# sdhA (Succinate dehydrogenase flavoprotein subunit) in Pseudomonas aeruginosa

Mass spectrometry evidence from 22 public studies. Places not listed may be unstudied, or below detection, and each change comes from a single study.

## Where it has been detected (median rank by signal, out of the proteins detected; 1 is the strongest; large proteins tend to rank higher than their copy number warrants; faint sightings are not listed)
* cultured cells (Pseudomonas aeruginosa with Pseudomonas phage WCHPA-P1) [#23 of 3400 (1 study)]
* cultured cells (Pseudomonas aeruginosa with Pseudomonas phage phiKZ) [#62 of 3000 (2 studies, 56 to 68)]
* cultured cells [#97 of 2800 (15 studies, middle half 65 to 150)]
* intracellular in epithelial cells (Pseudomonas aeruginosa with Homo sapiens) [#140 of 4200 (1 study)]
* pellicle biofilm [#390 of 1800 (1 study)]

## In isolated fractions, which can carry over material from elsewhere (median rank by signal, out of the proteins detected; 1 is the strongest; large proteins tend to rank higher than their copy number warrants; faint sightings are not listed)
* cultured cells, culture medium [#57 of 520 (2 studies, 53 to 61)]
* cultured cells, soluble fraction [#140 of 2200 (1 study)]
* cultured cells, outer membrane [#81 of 490 (1 study)]
* cultured cells, polyphosphate granule-enriched pellet [#120 of 720 (1 study)]
* cultured cells, extracellular vesicles [#170 of 1500 (2 studies, 71 to 270)]

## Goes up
* Pseudomonas aeruginosa clinical isolate LESB58 grown in cation-adjusted Mueller-Hinton broth | carbenicillin (4 h) vs untreated 4 h control | 1.8-fold (n=4)
* Pseudomonas aeruginosa cultured in LB medium to early stationary phase | oxaborole-resistant mutant 5 vs wild type | 1.5-fold (n=4)
* Pseudomonas aeruginosa cultured in LB medium to early stationary phase | oxaborole-resistant mutant 10 vs wild type | 1.5-fold (n=4)
* Pseudomonas aeruginosa cultured in LB medium to early stationary phase | oxaborole-resistant mutant 11 vs wild type | 1.6-fold (n=4)
* Pseudomonas aeruginosa UCBPP-PA14 cells in MOPS minimal medium | nutrient-replete growth vs 48 h nitrogen starvation | 2-fold (n=4)